**PC 18:0_24:6**

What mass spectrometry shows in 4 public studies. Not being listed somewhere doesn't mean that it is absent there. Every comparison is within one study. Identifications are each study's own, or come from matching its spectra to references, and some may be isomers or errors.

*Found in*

  basal ganglia (Mus musculus); 2 studies
  cerebellum (Mus musculus); 2 studies
  cerebral cortex (Mus musculus); 2 studies
  hippocampus (Mus musculus); 2 studies
  hypothalamus (Mus musculus); 2 studies
  medulla (Mus musculus); 2 studies
  midbrain (Mus musculus); 2 studies
  olfactory bulb (Mus musculus); 2 studies
  pons (Mus musculus); 2 studies
  thalamus (Mus musculus); 2 studies
  heart (Mus musculus); 1 study

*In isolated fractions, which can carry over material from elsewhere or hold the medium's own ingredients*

  skeletal muscle, mitochondria (Mus musculus); 1 study

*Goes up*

  VLCAD knockout vs wild type, both on chow diet and fed [hearts of seven-month-old male mice on a chow diet, fed]: 1.7× (n=9)